# Arabidopsis thaliana SCPL8 Serine carboxypeptidase-like 8

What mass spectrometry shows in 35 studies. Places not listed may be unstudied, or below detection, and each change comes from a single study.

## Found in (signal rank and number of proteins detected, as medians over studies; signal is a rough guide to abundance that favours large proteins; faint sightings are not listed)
* leaf; no. 1100 of 2900 (8 studies, middle half 1000 to 1200)
* whole plant; no. 1500 of 4600 (3 studies, 880 to 2500)
* rosette; no. 1300 of 3100 (4 studies, 510 to 2200)
* seedling; no. 1600 of 4300 (13 studies, middle half 1400 to 2000)
* seedling (Arabidopsis thaliana with Actinacidiphila cocklensis); no. 1200 of 2400 (1 study)
* shoot; no. 1800 of 4100 (4 studies, 1200 to 2200)
* seedling (Arabidopsis thaliana with Actinacidiphila bryophytorum); no. 1400 of 2400 (1 study)

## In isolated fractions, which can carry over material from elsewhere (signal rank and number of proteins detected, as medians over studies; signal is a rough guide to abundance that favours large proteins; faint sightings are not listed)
* leaf apoplast, apoplastic fluid; no. 230 of 1800 (1 study)
* leaf apoplast, apoplastic fluid (Arabidopsis thaliana with Albugo laibachii); no. 270 of 2000 (1 study)
* leaf apoplast, apoplastic fluid (Arabidopsis thaliana with Albugo candida); no. 400 of 2000 (1 study)

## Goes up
* 24 h white light vs 0 h (etiolated) — whole seedlings of Arabidopsis thaliana Col-0 grown 3 days in the dark — 3.1-fold (n=3)
* 48 h white light vs 0 h (etiolated) — whole seedlings of Arabidopsis thaliana Col-0 grown 3 days in the dark — 4.8-fold (n=3)
* 72 h white light vs 0 h (etiolated) — whole seedlings of Arabidopsis thaliana Col-0 grown 3 days in the dark — 5.3-fold (n=3)
* 96 h white light vs 0 h (etiolated) — whole seedlings of Arabidopsis thaliana Col-0 grown 3 days in the dark — 5-fold (n=3)
* heterozygous uS10c deletion vs wild type — 3-day-old Arabidopsis thaliana seedlings — 2.7-fold (n=3)
* carbon starvation vs control with carbon — Arabidopsis thaliana Col-0 plants — 10-fold (n=4)
* carbon starvation vs control with carbon, in atg5 knockout — Arabidopsis thaliana plants — 1.5-fold (n=4)
* carbon starvation vs control with carbon, in atg8 nine-gene mutant — Arabidopsis thaliana plants — 5.6-fold (n=4)

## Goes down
* combined high light and chilling stress (72 h) vs control conditions, in Col-0 — rosette leaves of Arabidopsis thaliana Col-0 plants — 1.5-fold (n=3)
* ciaf1-1 mutant vs wild type Col-0 — leaves of mature rosette of Arabidopsis thaliana — 1.5-fold (n=2)
* cold (5 °C, 7 days) at low light vs 20 °C at standard light, both with dexamethasone — leaves of hydroponically grown Arabidopsis thaliana plants carrying dexamethasone-inducible Agrobacterium ipt (DEX:IPT) — 2.3-fold
* pNHP2 line vs wild type — leaves of 28-day-old Arabidopsis thaliana plants — 1.8-fold (n=3)
* gun1-101 clpc1 double mutant (20 days) vs wild type (11 days) — seedlings of Arabidopsis thaliana Col-0 — 1.6-fold (n=3)
* lon1-1 mutant vs wild type Col-0 — 8-day-old dark-grown seedlings of Arabidopsis thaliana — 1.5-fold (n=3)
* proUBQ10::sfGFP-MfnG (OMY-producing) vs wild type — shoots of 14-day-old Arabidopsis thaliana seedlings grown on MS Gelzan plates — 1.6-fold (n=3)
* nitrogen starvation vs control with nitrogen, in atg5 knockout — Arabidopsis thaliana plants — 46-fold (n=4)
* nitrogen starvation vs control with nitrogen, in atg7 knockout — Arabidopsis thaliana plants — 10-fold (n=4)
* nitrogen starvation vs control with nitrogen, in atg8 nine-gene mutant — Arabidopsis thaliana plants — 5.2-fold (n=4)